**Mre11 (Double-strand break repair protein MRE11), Rattus norvegicus**

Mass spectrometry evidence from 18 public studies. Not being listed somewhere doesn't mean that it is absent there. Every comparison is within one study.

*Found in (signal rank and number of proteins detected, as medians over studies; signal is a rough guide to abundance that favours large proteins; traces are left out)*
INS-1 cells [#1500 of 5000 (1 study)]
INS-1 832/13 cells [#1400 of 3200 (1 study)]
astrocytes [#1700 of 3700 (1 study)]
heart primordium [#2400 of 7200 (1 study)]
INS-1E cells [#3400 of 10000 (1 study)]
NR8383 cells [#2800 of 6000 (1 study)]
primitive heart tube [#3200 of 7100 (1 study)]
liver [#3000 of 5600 (2 studies, 2400 to 3600)]
lateral septum [#2500 of 3800 (1 study)]
cultured neuronal cells [#3300 of 6300 (1 study)]
bone marrow mesenchymal stromal cells [#3600 of 7300 (1 study)]
testis [#3200 of 5600 (1 study)]
PC12 cells [#2700 of 3900 (1 study)]
kidney [#3800 of 7600 (2 studies)]
heart [#3900 of 6700 (1 study)]
glomerulus [#4000 of 6200 (1 study)]
kidney tubules [#3900 of 5900 (1 study)]
neurointermediate lobe of pituitary [#4600 of 6800 (1 study)]

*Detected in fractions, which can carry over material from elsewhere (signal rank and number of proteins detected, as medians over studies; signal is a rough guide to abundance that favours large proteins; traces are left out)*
INS-1E cells, membranes [#1800 of 9300 (1 study)]
INS-1E cells, nucleus [#2600 of 9300 (1 study)]

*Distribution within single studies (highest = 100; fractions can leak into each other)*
fractions of INS-1E cells: membranes 100, nucleus 59, whole 44, cytoplasm 9

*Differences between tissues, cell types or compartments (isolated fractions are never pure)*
Rattus norvegicus INS-1E cells; cytoplasm vs total lysate: 6.6x lower (n=3)
Rattus norvegicus INS-1E cells; membrane fraction vs total lysate: 1.8x higher (n=3)

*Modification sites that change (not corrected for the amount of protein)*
S648 phosphorylation (Q9JIM0): differentiated rat L6 myotubes; hyperosmotic stress vs untreated: 1.6x lower (n=3)